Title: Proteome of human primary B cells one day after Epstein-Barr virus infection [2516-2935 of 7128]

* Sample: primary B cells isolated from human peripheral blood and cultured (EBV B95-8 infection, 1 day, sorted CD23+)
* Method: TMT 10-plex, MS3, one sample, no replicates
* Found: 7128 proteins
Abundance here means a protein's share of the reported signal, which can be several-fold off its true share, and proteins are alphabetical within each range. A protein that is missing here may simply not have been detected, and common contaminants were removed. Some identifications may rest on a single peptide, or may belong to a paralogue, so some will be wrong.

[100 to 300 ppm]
gene,accession,protein_name
ABCC1,P33527,Multidrug resistance-associated protein 1
ABHD16A,O95870,Phosphatidylserine lipase ABHD16A
ABLIM1,O14639,Actin-binding LIM protein 1
ABRAXAS2,Q15018,BRISC complex subunit Abraxas 2
ACAD8,Q9UKU7,"Isobutyryl-CoA dehydrogenase, mitochondrial"
ACOT9,Q9Y305,"Acyl-coenzyme A thioesterase 9, mitochondrial"
ADAM10,O14672,Disintegrin and metalloproteinase domain-containing protein 10
ADRM1,Q16186,Proteasomal ubiquitin receptor ADRM1
AFDN,P55196,Afadin
AGPS,O00116,"Alkyldihydroxyacetonephosphate synthase, peroxisomal"
AHCYL1,O43865,S-adenosylhomocysteine hydrolase-like protein 1
ANKRD28,O15084,Serine/threonine-protein phosphatase 6 regulatory ankyrin repeat subunit A
ANO6,Q4KMQ2,Anoctamin-6
ARAF,P10398,Serine/threonine-protein kinase A-Raf
ARMCX3,Q9UH62,Armadillo repeat-containing X-linked protein 3
ATP5ME,P56385,"ATP synthase F(0) complex subunit e, mitochondrial"
ATP6V1H,Q9UI12,V-type proton ATPase subunit H
ATR,Q13535,Serine/threonine-protein kinase ATR
BCAP29,Q9UHQ4,B-cell receptor-associated protein 29
BUD13,Q9BRD0,BUD13 homolog
C19orf25,Q9UFG5,UPF0449 protein C19orf25
CACTIN,Q8WUQ7,Splicing factor Cactin
CACYBP,Q9HB71,Calcyclin-binding protein
CAMSAP1,Q5T5Y3,Calmodulin-regulated spectrin-associated protein 1
CASP7,P55210,Caspase-7
CBLB,Q13191,E3 ubiquitin-protein ligase CBL-B
CBR1,P16152,Carbonyl reductase [NADPH] 1
CCR7,P32248,C-C chemokine receptor type 7
CD37,P11049,Leukocyte antigen CD37
CD9,P21926,CD9 antigen
CDK17,Q00537,Cyclin-dependent kinase 17
CHM,P24386,Rab proteins geranylgeranyltransferase component A 1
CIAPIN1,Q6FI81,Anamorsin
COIL,P38432,Coilin
COL1A1,P02452,Collagen alpha-1(I) chain
COMMD3-BMI1,R4GMX3,Protein COMMD3-BMI1
COPS7B,Q9H9Q2,COP9 signalosome complex subunit 7b
COPS8,Q99627,COP9 signalosome complex subunit 8
CPSF3,Q9UKF6,Cleavage and polyadenylation specificity factor subunit 3
CTBP1,Q13363,C-terminal-binding protein 1
CTNNA1,P35221,Catenin alpha-1
CTSS,P25774,Cathepsin S
CWC15,Q9P013,Spliceosome-associated protein CWC15 homolog
CYC1,P08574,"Cytochrome c1, heme protein, mitochondrial"
CZIB,Q9NWV4,CXXC motif containing zinc binding protein
DCTN5,Q9BTE1,Dynactin subunit 5
DDX39A,O00148,ATP-dependent RNA helicase DDX39A
DERPC,P0CG12,Decreased expression in renal and prostate cancer protein
DHX33,Q9H6R0,ATP-dependent RNA helicase DHX33
DNAJC17,Q9NVM6,DnaJ homolog subfamily C member 17
DNAJC19,Q96DA6,Mitochondrial import inner membrane translocase subunit TIM14
DOCK9,Q9BZ29,Dedicator of cytokinesis protein 9
DPF2,Q92785,Zinc finger protein ubi-d4
DRG1,Q9Y295,Developmentally-regulated GTP-binding protein 1
EARS2,Q5JPH6,"Nondiscriminating glutamyl-tRNA synthetase EARS2, mitochondrial"
EDC3,Q96F86,Enhancer of mRNA-decapping protein 3
ELF1,P32519,ETS-related transcription factor Elf-1
ELL,P55199,RNA polymerase II elongation factor ELL
ELP1,O95163,Elongator complex protein 1
ELP2,Q6IA86,Elongator complex protein 2
EXOC3,O60645,Exocyst complex component 3
EXOC4,Q96A65,Exocyst complex component 4
EXOC7,Q9UPT5,Exocyst complex component 7
F13A1,P00488,Coagulation factor XIII A chain
FAF1,Q9UNN5,FAS-associated factor 1
FAF2,Q96CS3,FAS-associated factor 2
FAM98B,Q52LJ0,Protein FAM98B
FKBP2,P26885,Peptidyl-prolyl cis-trans isomerase FKBP2
GALNT2,Q10471,Polypeptide N-acetylgalactosaminyltransferase 2
GGA3,Q9NZ52,ADP-ribosylation factor-binding protein GGA3
GLE1,Q53GS7,mRNA export factor GLE1
GM2A,P17900,Ganglioside GM2 activator
GOT1,P17174,"Aspartate aminotransferase, cytoplasmic"
GRPEL1,Q9HAV7,"GrpE protein homolog 1, mitochondrial"
GTF2F1,P35269,General transcription factor IIF subunit 1
HDAC7,Q8WUI4,Histone deacetylase 7
HDDC2,Q7Z4H3,5'-deoxynucleotidase HDDC2
HLA-DRA,P01903,"HLA class II histocompatibility antigen, DR alpha chain"
HMGCL,P35914,"Hydroxymethylglutaryl-CoA lyase, mitochondrial"
HOOK1,Q9UJC3,Protein Hook homolog 1
HPS4,Q9NQG7,BLOC-3 complex member HPS4
HSF1,Q00613,Heat shock factor protein 1
IBTK,Q9P2D0,Inhibitor of Bruton tyrosine kinase
IFI30,P13284,Gamma-interferon-inducible lysosomal thiol reductase
IFIT2,P09913,Interferon-induced protein with tetratricopeptide repeats 2
IFIT3,O14879,Interferon-induced protein with tetratricopeptide repeats 3
IMP4,Q96G21,U3 small nucleolar ribonucleoprotein protein IMP4
INTS3,Q68E01,Integrator complex subunit 3
ITGA4,P13612,Integrin alpha-4
KANSL1,Q7Z3B3,KAT8 regulatory NSL complex subunit 1
KAT7,O95251,Histone acetyltransferase KAT7
KIF5A,Q12840,Kinesin heavy chain isoform 5A
LIMA1,Q9UHB6,LIM domain and actin-binding protein 1
LPCAT1,Q8NF37,Lysophosphatidylcholine acyltransferase 1
LRCH1,Q9Y2L9,Leucine-rich repeat and calponin homology domain-containing protein 1
LRCH3,Q96II8,DISP complex protein LRCH3
LRIF1,Q5T3J3,Ligand-dependent nuclear receptor-interacting factor 1
LRRC41,Q15345,Leucine-rich repeat-containing protein 41
LYPLA1,O75608,Acyl-protein thioesterase 1
LYPLA2,O95372,Acyl-protein thioesterase 2
MAPK13,O15264,Mitogen-activated protein kinase 13
MAST3,O60307,Microtubule-associated serine/threonine-protein kinase 3
MCMBP,Q9BTE3,Mini-chromosome maintenance complex-binding protein
MEF2A,Q02078,Myocyte-specific enhancer factor 2A
MEF2D,Q14814,Myocyte-specific enhancer factor 2D
MEMO1,Q9Y316,Protein MEMO1
METTL13,Q8N6R0,eEF1A lysine and N-terminal methyltransferase
MFN1,Q8IWA4,Mitofusin-1
MOB4,Q9Y3A3,MOB-like protein phocein
MTHFD2,P13995,"Bifunctional methylenetetrahydrofolate dehydrogenase/cyclohydrolase, mitochondrial"
MTPN,P58546,Myotrophin
MYDGF,Q969H8,Myeloid-derived growth factor
NAA25,Q14CX7,"N-alpha-acetyltransferase 25, NatB auxiliary subunit"
NARS2,Q96I59,Asparaginyl-tRNA synthetase
NEIL2,Q969S2,Endonuclease 8-like 2
NOP9,Q86U38,Nucleolar protein 9
NOTCH1,P46531,Neurogenic locus notch homolog protein 1
NRAS,P01111,GTPase NRas
NUB1,Q9Y5A7,NEDD8 ultimate buster 1
NUDCD3,Q8IVD9,NudC domain-containing protein 3
NUP37,Q8NFH4,Nucleoporin Nup37
NUP58,Q9BVL2,Nucleoporin p58/p45
OARD1,Q9Y530,ADP-ribose glycohydrolase OARD1
OBI1,Q5W0B1,ORC ubiquitin ligase 1
OSTF1,Q92882,Osteoclast-stimulating factor 1
PCCA,P05165,"Propionyl-CoA carboxylase alpha chain, mitochondrial"
PCCB,P05166,"Propionyl-CoA carboxylase beta chain, mitochondrial"
PEX1,O43933,Peroxisomal ATPase PEX1
PHF11,Q9UIL8,PHD finger protein 11
PHF5A,Q7RTV0,PHD finger-like domain-containing protein 5A
PITPNM1,O00562,Membrane-associated phosphatidylinositol transfer protein 1
PNPLA8,Q9NP80,Calcium-independent phospholipase A2-gamma
POLR1G,O15446,DNA-directed RNA polymerase I subunit RPA34
PPA1,Q15181,Inorganic pyrophosphatase
PPIL1,Q9Y3C6,Peptidyl-prolyl cis-trans isomerase-like 1
PPOX,P50336,Protoporphyrinogen oxidase
PPP2CA,P67775,Serine/threonine-protein phosphatase 2A catalytic subunit alpha isoform
PPP2R1B,P30154,Serine/threonine-protein phosphatase 2A 65 kDa regulatory subunit A beta isoform
PPP2R5D,Q14738,Serine/threonine-protein phosphatase 2A 56 kDa regulatory subunit delta isoform
PPP4R3B,Q5MIZ7,Serine/threonine-protein phosphatase 4 regulatory subunit 3B
PRCP,P42785,Lysosomal Pro-X carboxypeptidase
PRDX4,Q13162,Peroxiredoxin-4
PSMB1,P20618,Proteasome subunit beta type-1
PSMD8,P48556,26S proteasome non-ATPase regulatory subunit 8
PTPN12,Q05209,Tyrosine-protein phosphatase non-receptor type 12
PUM3,Q15397,Pumilio homolog 3
QRSL1,Q9H0R6,"Glutamyl-tRNA(Gln) amidotransferase subunit A, mitochondrial"
RAB10,P61026,Ras-related protein Rab-10
RAB8A,P61006,Ras-related protein Rab-8A
RABL3,Q5HYI8,Rab-like protein 3
RAPGEF1,Q13905,Rap guanine nucleotide exchange factor 1
RBM8A,Q9Y5S9,RNA-binding protein 8A
RDH13,Q8NBN7,Retinol dehydrogenase 13
RELA,Q04206,Transcription factor p65
RLF,Q13129,Zinc finger protein Rlf
RMDN1,Q96DB5,Regulator of microtubule dynamics protein 1
RNF31,Q96EP0,E3 ubiquitin-protein ligase RNF31
RP2,O75695,Protein XRP2
RPA2,P15927,Replication protein A 32 kDa subunit
RPL36,Q9Y3U8,Large ribosomal subunit protein eL36
RPS14,P62263,Small ribosomal subunit protein uS11
RPS28,P62857,Small ribosomal subunit protein eS28
RRP36,Q96EU6,Ribosomal RNA processing protein 36 homolog
SCLY,Q96I15,Selenocysteine lyase
SCP2,P22307,Sterol carrier protein 2
SERPINB8,P50452,Serpin B8
SF3B6,Q9Y3B4,Splicing factor 3B subunit 6
SIRT5,Q9NXA8,"NAD-dependent protein deacylase sirtuin-5, mitochondrial"
SLAMF1,Q13291,Signaling lymphocytic activation molecule
SLAMF6,Q96DU3,SLAM family member 6
SLC25A19,Q9HC21,Mitochondrial thiamine pyrophosphate carrier
SLC25A46,Q96AG3,Mitochondrial outer membrane protein SLC25A46
SMG6,Q86US8,Telomerase-binding protein EST1A
SNRPA1,P09661,U2 small nuclear ribonucleoprotein A'
SOAT1,P35610,Sterol O-acyltransferase 1
SOD2,P04179,"Superoxide dismutase [Mn], mitochondrial"
SPTY2D1,Q68D10,Protein SPT2 homolog
SRGAP2,O75044,SLIT-ROBO Rho GTPase-activating protein 2
SRPRB,Q9Y5M8,Signal recognition particle receptor subunit beta
STAU1,O95793,Double-stranded RNA-binding protein Staufen homolog 1
STK38,Q15208,Serine/threonine-protein kinase 38
STMN1,P16949,Stathmin
STT3A,P46977,Dolichyl-diphosphooligosaccharide--protein glycosyltransferase subunit STT3A
STX18,Q9P2W9,Syntaxin-18
SYNGR2,O43760,Synaptogyrin-2
TAP1,Q03518,Antigen peptide transporter 1
THAP12,O43422,52 kDa repressor of the inhibitor of the protein kinase
TINF2,Q9BSI4,TERF1-interacting nuclear factor 2
TLK1,Q9UKI8,Serine/threonine-protein kinase tousled-like 1
TM9SF2,Q99805,Transmembrane 9 superfamily member 2
TMEM43,Q9BTV4,Transmembrane protein 43
TMLHE,Q9NVH6,"Trimethyllysine dioxygenase, mitochondrial"
TMOD3,Q9NYL9,Tropomodulin-3
TOM1,O60784,Target of Myb1 membrane trafficking protein
TOR4A,Q9NXH8,Torsin-4A
TPM1,H7BYY1,"Tropomyosin 1 (Alpha), isoform CRA_m"
TPP1,O14773,Tripeptidyl-peptidase 1
TRAP1,Q12931,"Heat shock protein 75 kDa, mitochondrial"
TRIM5,Q9C035,Tripartite motif-containing protein 5
TRIP10,Q15642,Cdc42-interacting protein 4
TRMT5,Q32P41,tRNA (guanine(37)-N(1))-methyltransferase
TSR1,Q2NL82,Pre-rRNA-processing protein TSR1 homolog
TSTD1,Q8NFU3,Thiosulfate:glutathione sulfurtransferase
TTF2,Q9UNY4,Transcription termination factor 2
TUT1,Q9H6E5,Speckle targeted PIP5K1A-regulated poly(A) polymerase
TWF1,Q12792,Twinfilin-1
UBE2L3,P68036,Ubiquitin-conjugating enzyme E2 L3
UBE3A,Q05086,Ubiquitin-protein ligase E3A
UPF3B,Q9BZI7,Regulator of nonsense transcripts 3B
VEZF1,Q14119,Vascular endothelial zinc finger 1
VPS29,Q9UBQ0,Vacuolar protein sorting-associated protein 29
VPS33A,Q96AX1,Vacuolar protein sorting-associated protein 33A
VPS33B,Q9H267,Vacuolar protein sorting-associated protein 33B
WASHC2C,Q9Y4E1,WASH complex subunit 2C
WDR7,Q9Y4E6,WD repeat-containing protein 7
ZC3HC1,Q86WB0,Zinc finger C3HC-type protein 1
ZNF48,Q96MX3,Zinc finger protein 48
ZNF687,Q8N1G0,Zinc finger protein 687
ZNF830,Q96NB3,Zinc finger protein 830
ZW10,O43264,Centromere/kinetochore protein zw10 homolog

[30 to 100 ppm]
gene,protein_id,protein,matched_species
ACTR10,Q9NZ32,Actin-related protein 10,Homo sapiens
AGA,P20933,N(4)-(beta-N-acetylglucosaminyl)-L-asparaginase,Homo sapiens
AIMP1,Q12904,Aminoacyl tRNA synthase complex-interacting multifunctional protein 1,Homo sapiens
ALDH2,P05091,"Aldehyde dehydrogenase, mitochondrial",Homo sapiens
ALDH3A2,P51648,Aldehyde dehydrogenase family 3 member A2,Homo sapiens
ANKRD17,O75179,Ankyrin repeat domain-containing protein 17,Homo sapiens
ARRB2,P32121,Beta-arrestin-2,Homo sapiens
ATG2B,Q96BY7,Autophagy-related protein 2 homolog B,Homo sapiens
ATL3,Q6DD88,Atlastin-3,Homo sapiens
ATP1B3,P54709,Sodium/potassium-transporting ATPase subunit beta-3,Homo sapiens
ATP5F1D,P30049,"ATP synthase F(1) complex subunit delta, mitochondrial",Homo sapiens
ATP6V0D1,P61421,V-type proton ATPase subunit d 1,Homo sapiens
AVL9,Q8NBF6,Late secretory pathway protein AVL9 homolog,Homo sapiens
BICD2,Q8TD16,Protein bicaudal D homolog 2,Homo sapiens
BKRF4,P30117,Tegument protein BKRF4,Epstein-Barr virus
BLVRB,P30043,Flavin reductase (NADPH),Homo sapiens
BRCC3,P46736,Lys-63-specific deubiquitinase BRCC36,Homo sapiens
BTF3,P20290,Transcription factor BTF3,Homo sapiens
C11orf54,Q9H0W9,Ester hydrolase C11orf54,Homo sapiens
CA1,P00915,Carbonic anhydrase 1,Homo sapiens
CA2,P00918,Carbonic anhydrase 2,Homo sapiens
CALCOCO1,Q9P1Z2,Calcium-binding and coiled-coil domain-containing protein 1,Homo sapiens
CALU,O43852,Calumenin,Homo sapiens
CARMIL1,Q5VZK9,F-actin-uncapping protein LRRC16A,Homo sapiens
CASP2,P42575,Caspase-2,Homo sapiens
CBR3,O75828,Carbonyl reductase [NADPH] 3,Homo sapiens
CBX8,Q9HC52,Chromobox protein homolog 8,Homo sapiens
CCNT1,O60563,Cyclin-T1,Homo sapiens
CD19,P15391,B-lymphocyte antigen CD19,Homo sapiens
CDYL,Q9Y232,Chromodomain Y-like protein,Homo sapiens
CEP192,Q8TEP8,Centrosomal protein of 192 kDa,Homo sapiens
CHD1L,Q86WJ1,Chromodomain-helicase-DNA-binding protein 1-like,Homo sapiens
CIAO1,O76071,Probable cytosolic iron-sulfur protein assembly protein CIAO1,Homo sapiens
CLYBL,Q8N0X4,"Citramalyl-CoA lyase, mitochondrial",Homo sapiens
CNN3,Q15417,Calponin-3,Homo sapiens
COX19,Q49B96,Cytochrome c oxidase assembly protein COX19,Homo sapiens
COX6C,P09669,Cytochrome c oxidase subunit 6C,Homo sapiens
COX7A2L,O14548,"Cytochrome c oxidase subunit 7A2-like, mitochondrial",Homo sapiens
CPSF2,Q9P2I0,Cleavage and polyadenylation specificity factor subunit 2,Homo sapiens
CSTF1,Q05048,Cleavage stimulation factor subunit 1,Homo sapiens
CTPS1,P17812,CTP synthase 1,Homo sapiens
DAAM1,Q9Y4D1,Disheveled-associated activator of morphogenesis 1,Homo sapiens
DCAF5,Q96JK2,DDB1- and CUL4-associated factor 5,Homo sapiens
DCP1B,Q8IZD4,mRNA-decapping enzyme 1B,Homo sapiens
DDX10,Q13206,Probable ATP-dependent RNA helicase DDX10,Homo sapiens
DDX56,Q9NY93,Probable ATP-dependent RNA helicase DDX56,Homo sapiens
DNAAF5,Q86Y56,Dynein axonemal assembly factor 5,Homo sapiens
DNAJA3,Q96EY1,"DnaJ homolog subfamily A member 3, mitochondrial",Homo sapiens
DNAJC2,Q99543,DnaJ homolog subfamily C member 2,Homo sapiens
DNAJC5,Q9H3Z4,DnaJ homolog subfamily C member 5,Homo sapiens
DNAJC9,Q8WXX5,DnaJ homolog subfamily C member 9,Homo sapiens
DOCK7,Q96N67,Dedicator of cytokinesis protein 7,Homo sapiens
EED,O75530,Polycomb protein EED,Homo sapiens
EIF1AX,P47813,"Eukaryotic translation initiation factor 1A, X-chromosomal",Homo sapiens
EIF2B4,Q9UI10,Translation initiation factor eIF2B subunit delta,Homo sapiens
EMC1,Q8N766,ER membrane protein complex subunit 1,Homo sapiens
EPC1,Q9H2F5,Enhancer of polycomb homolog 1,Homo sapiens
ERCC2,P18074,General transcription and DNA repair factor IIH helicase subunit XPD,Homo sapiens
EXOSC3,Q9NQT5,Exosome complex component RRP40,Homo sapiens
EXOSC6,Q5RKV6,Exosome complex component MTR3,Homo sapiens
FCER2,P06734,Low affinity immunoglobulin epsilon Fc receptor,Homo sapiens
FCRL3,Q96P31,Fc receptor-like protein 3,Homo sapiens
FDXR,P22570,"NADPH:adrenodoxin oxidoreductase, mitochondrial",Homo sapiens
FOXO1,Q12778,Forkhead box protein O1,Homo sapiens
GABPB1,Q06547,GA-binding protein subunit beta-1,Homo sapiens
GCLC,P48506,Glutamate--cysteine ligase catalytic subunit,Homo sapiens
GK,P32189,Glycerol kinase,Homo sapiens
GORASP2,Q9H8Y8,Golgi reassembly-stacking protein 2,Homo sapiens
GPS2,Q13227,G protein pathway suppressor 2,Homo sapiens
GTPBP1,O00178,GTP-binding protein 1,Homo sapiens
HDAC1,Q13547,Histone deacetylase 1,Homo sapiens
HDDC3,Q8N4P3,"Guanosine-3',5'-bis(diphosphate) 3'-pyrophosphohydrolase MESH1",Homo sapiens
HEBP2,Q9Y5Z4,Heme-binding protein 2,Homo sapiens
HECTD3,Q5T447,E3 ubiquitin-protein ligase HECTD3,Homo sapiens
HERC1,Q15751,Probable E3 ubiquitin-protein ligase HERC1,Homo sapiens
HLTF,Q14527,Helicase-like transcription factor,Homo sapiens
HNRNPAB,Q99729,Heterogeneous nuclear ribonucleoprotein A/B,Homo sapiens
HPS3,Q969F9,BLOC-2 complex member HPS3,Homo sapiens
HSD17B10,Q99714,3-hydroxyacyl-CoA dehydrogenase type-2,Homo sapiens
HSD17B11,Q8NBQ5,Estradiol 17-beta-dehydrogenase 11,Homo sapiens
HSDL1,Q3SXM5,Inactive hydroxysteroid dehydrogenase-like protein 1,Homo sapiens
HSPA6,P17066,Heat shock 70 kDa protein 6,Homo sapiens
ICAM3,P32942,Intercellular adhesion molecule 3,Homo sapiens
IKBIP,Q70UQ0,Inhibitor of nuclear factor kappa-B kinase-interacting protein,Homo sapiens
IMPDH1,P20839,Inosine-5'-monophosphate dehydrogenase 1,Homo sapiens
IPO4,Q8TEX9,Importin-4,Homo sapiens
IPO7,O95373,Importin-7,Homo sapiens
IPO8,O15397,Importin-8,Homo sapiens
ITPRIP,Q8IWB1,"Inositol 1,4,5-trisphosphate receptor-interacting protein",Homo sapiens
KLHL14,Q9P2G3,Kelch-like protein 14,Homo sapiens
LGALS8,O00214,Galectin-8,Homo sapiens
LRRK2,Q5S007,Leucine-rich repeat serine/threonine-protein kinase 2,Homo sapiens
LSM14A,Q8ND56,Protein LSM14 homolog A,Homo sapiens
LZTFL1,Q9NQ48,Leucine zipper transcription factor-like protein 1,Homo sapiens
MAP2K1,Q02750,Dual specificity mitogen-activated protein kinase kinase 1,Homo sapiens
MAP3K3,Q99759,Mitogen-activated protein kinase kinase kinase 3,Homo sapiens
MAT2B,Q9NZL9,Methionine adenosyltransferase 2 subunit beta,Homo sapiens
MAX,P61244,Protein max,Homo sapiens
MBP,P02686,Myelin basic protein,Homo sapiens
MCM2,P49736,DNA replication licensing factor MCM2,Homo sapiens
MED14,O60244,Mediator of RNA polymerase II transcription subunit 14,Homo sapiens
MED23,Q9ULK4,Mediator of RNA polymerase II transcription subunit 23,Homo sapiens
MFN2,O95140,Mitofusin-2,Homo sapiens
MINK1,Q8N4C8,Misshapen-like kinase 1,Homo sapiens
MRPL11,Q9Y3B7,Large ribosomal subunit protein uL11m,Homo sapiens
MRTO4,Q9UKD2,mRNA turnover protein 4 homolog,Homo sapiens
MTX2,O75431,Metaxin-2,Homo sapiens
NAA10,P41227,N-alpha-acetyltransferase 10,Homo sapiens
NACC1,Q96RE7,Nucleus accumbens-associated protein 1,Homo sapiens
NAP1L1,P55209,Nucleosome assembly protein 1-like 1,Homo sapiens
NAPA,P54920,Alpha-soluble NSF attachment protein,Homo sapiens
NDUFA12,Q9UI09,NADH dehydrogenase [ubiquinone] 1 alpha subcomplex subunit 12,Homo sapiens
NECAP2,Q9NVZ3,Adaptin ear-binding coat-associated protein 2,Homo sapiens
NEIL1,Q96FI4,Endonuclease 8-like 1,Homo sapiens
NELFB,Q8WX92,Negative elongation factor B,Homo sapiens
NFKBIB,Q15653,NF-kappa-B inhibitor beta,Homo sapiens
NIBAN1,Q9BZQ8,Protein Niban 1,Homo sapiens
NKTR,P30414,NK-tumor recognition protein,Homo sapiens
NMNAT1,Q9HAN9,Nicotinamide/nicotinic acid mononucleotide adenylyltransferase 1,Homo sapiens
NOC2L,Q9Y3T9,Nucleolar complex protein 2 homolog,Homo sapiens
NPAT,Q14207,Protein NPAT,Homo sapiens
NUDT9,Q9BW91,"ADP-ribose pyrophosphatase, mitochondrial",Homo sapiens
NUFIP2,Q7Z417,FMR1-interacting protein NUFIP2,Homo sapiens
NUP62,P37198,Nuclear pore glycoprotein p62,Homo sapiens
PAK1,Q13153,Serine/threonine-protein kinase PAK 1,Homo sapiens
PDIA6,Q15084,Protein disulfide-isomerase A6,Homo sapiens
PHF6,Q8IWS0,PHD finger protein 6,Homo sapiens
PIP4K2C,Q8TBX8,Phosphatidylinositol 5-phosphate 4-kinase type-2 gamma,Homo sapiens
PIP4P1,Q86T03,"Type 1 phosphatidylinositol 4,5-bisphosphate 4-phosphatase",Homo sapiens
PLEK,P08567,Pleckstrin,Homo sapiens
PLEKHA1,Q9HB21,Pleckstrin homology domain-containing family A member 1,Homo sapiens
PLPBP,O94903,Pyridoxal phosphate homeostasis protein,Homo sapiens
POLK,Q9UBT6,DNA polymerase kappa,Homo sapiens
PPP1R14A,Q96A00,Protein phosphatase 1 regulatory subunit 14A,Homo sapiens
PPP6R3,Q5H9R7,Serine/threonine-protein phosphatase 6 regulatory subunit 3,Homo sapiens
PREPL,Q4J6C6,Prolyl endopeptidase-like,Homo sapiens
PTPRCAP,Q14761,Protein tyrosine phosphatase receptor type C-associated protein,Homo sapiens
PTPRJ,Q12913,Receptor-type tyrosine-protein phosphatase eta,Homo sapiens
RAB2B,Q8WUD1,Ras-related protein Rab-2B,Homo sapiens
RAB30,Q15771,Ras-related protein Rab-30,Homo sapiens
RAC1,P63000,Ras-related C3 botulinum toxin substrate 1,Homo sapiens
RANBP1,P43487,Ran-specific GTPase-activating protein,Homo sapiens
RARS2,Q5T160,"Probable arginine--tRNA ligase, mitochondrial",Homo sapiens
RBM15B,Q8NDT2,Putative RNA-binding protein 15B,Homo sapiens
RBMXL1,Q96E39,"RNA binding motif protein, X-linked-like-1",Homo sapiens
RCN2,Q14257,Reticulocalbin-2,Homo sapiens
RINT1,Q6NUQ1,RAD50-interacting protein 1,Homo sapiens
RIOK3,O14730,Serine/threonine-protein kinase RIO3,Homo sapiens
RNF169,Q8NCN4,E3 ubiquitin-protein ligase RNF169,Homo sapiens
RNF25,Q96BH1,E3 ubiquitin-protein ligase RNF25,Homo sapiens
RPL38,P63173,Large ribosomal subunit protein eL38,Homo sapiens
RPS15A,P62244,Small ribosomal subunit protein uS8,Homo sapiens
RRM2B,Q7LG56,Ribonucleoside-diphosphate reductase subunit M2 B,Homo sapiens
RRP15,Q9Y3B9,RRP15-like protein,Homo sapiens
RTN4IP1,Q8WWV3,"NAD(P)H oxidoreductase RTN4IP1, mitochondrial",Homo sapiens
SAP30BP,Q9UHR5,SAP30-binding protein,Homo sapiens
SCAMP3,O14828,Secretory carrier-associated membrane protein 3,Homo sapiens
SCARB2,Q14108,Lysosome membrane protein 2,Homo sapiens
SCYL1,Q96KG9,N-terminal kinase-like protein,Homo sapiens
SEC24B,O95487,Protein transport protein Sec24B,Homo sapiens
SENP3,Q9H4L4,Sentrin-specific protease 3,Homo sapiens
SFXN1,Q9H9B4,Sideroflexin-1,Homo sapiens
SMAP1,Q8IYB5,Stromal membrane-associated protein 1,Homo sapiens
SMC6,Q96SB8,Structural maintenance of chromosomes protein 6,Homo sapiens
SNRPF,P62306,Small nuclear ribonucleoprotein F,Homo sapiens
SNX4,O95219,Sorting nexin-4,Homo sapiens
SPTLC2,O15270,Serine palmitoyltransferase 2,Homo sapiens
SRF,P11831,Serum response factor,Homo sapiens
STARD10,Q9Y365,START domain-containing protein 10,Homo sapiens
TACC3,Q9Y6A5,Transforming acidic coiled-coil-containing protein 3,Homo sapiens
TAF5L,O75529,TAF5-like RNA polymerase II p300/CBP-associated factor-associated factor 65 kDa subunit 5L,Homo sapiens
TAPT1,Q6NXT6,Transmembrane anterior posterior transformation protein 1 homolog,Homo sapiens
TECR,Q9NZ01,Very-long-chain enoyl-CoA reductase,Homo sapiens
TERF1,P54274,Telomeric repeat-binding factor 1,Homo sapiens
TEX10,Q9NXF1,Testis-expressed protein 10,Homo sapiens
TIMM13,Q9Y5L4,Mitochondrial import inner membrane translocase subunit Tim13,Homo sapiens
TMX3,Q96JJ7,Protein disulfide-isomerase TMX3,Homo sapiens
TPT1,P13693,Translationally-controlled tumor protein,Homo sapiens
TRAPPC13,A5PLN9,Trafficking protein particle complex subunit 13,Homo sapiens
TRIM38,O00635,E3 ubiquitin-protein ligase TRIM38,Homo sapiens
TRMT2A,Q8IZ69,tRNA (uracil-5-)-methyltransferase homolog A,Homo sapiens
TSC1,Q92574,Hamartin,Homo sapiens
TTC4,O95801,Tetratricopeptide repeat protein 4,Homo sapiens
TUBA4A,P68366,Tubulin alpha-4A chain,Homo sapiens
TXNIP,Q9H3M7,Thioredoxin-interacting protein,Homo sapiens
UBAP2,Q5T6F2,Ubiquitin-associated protein 2,Homo sapiens
UBE2V2,Q15819,Ubiquitin-conjugating enzyme E2 variant 2,Homo sapiens
UBFD1,O14562,Ubiquitin domain-containing protein UBFD1,Homo sapiens
UBN1,Q9NPG3,Ubinuclein-1,Homo sapiens
URI1,O94763,Unconventional prefoldin RPB5 interactor 1,Homo sapiens
USP11,P51784,Ubiquitin carboxyl-terminal hydrolase 11,Homo sapiens
VPS4A,Q9UN37,Vacuolar protein sorting-associated protein 4A,Homo sapiens
WWC3,Q9ULE0,Protein WWC3,Homo sapiens
ZC2HC1A,Q96GY0,Zinc finger C2HC domain-containing protein 1A,Homo sapiens
ZC3H12A,Q5D1E8,Endoribonuclease ZC3H12A,Homo sapiens
ZFP36,P26651,mRNA decay activator protein ZFP36,Homo sapiens
ZNF143,P52747,Zinc finger protein 143,Homo sapiens
ZNF592,Q92610,Zinc finger protein 592,Homo sapiens
ZNF740,Q8NDX6,Zinc finger protein 740,Homo sapiens
ZNFX1,Q9P2E3,NFX1-type zinc finger-containing protein 1,Homo sapiens